PPA2, inorganic diphosphatase, Equus caballus [A0A3Q2H9W5]

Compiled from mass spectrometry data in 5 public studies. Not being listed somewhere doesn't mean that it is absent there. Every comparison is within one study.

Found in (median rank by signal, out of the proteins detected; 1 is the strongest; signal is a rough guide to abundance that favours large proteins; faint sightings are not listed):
left atrium | rank 240 of 3100 (3 studies, 230 to 380)
left ventricle | rank 270 of 3600 (2 studies, 180 to 360)
right ventricle | rank 330 of 4600 (1 study)
right atrium | rank 310 of 3900 (2 studies, 200 to 420)
common digital extensor tendon | rank 1300 of 3800 (1 study)
superficial digital flexor tendon | rank 1500 of 4600 (1 study)
deep digital flexor tendon | rank 1500 of 3900 (1 study)
myofibroblasts | rank 1500 of 3200 (1 study)